## LOC100816316 – RanBD1 domain-containing protein in Glycine max [I1M5M5]

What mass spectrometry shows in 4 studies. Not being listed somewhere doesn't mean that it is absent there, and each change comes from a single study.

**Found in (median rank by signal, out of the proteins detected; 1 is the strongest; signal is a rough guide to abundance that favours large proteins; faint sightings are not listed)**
- radicle; #1500 of 3100 (1 study)
- root; #2500 of 5500 (1 study)
- seed; #2200 of 3500 (1 study)
- leaf; #3300 of 7200 (1 study)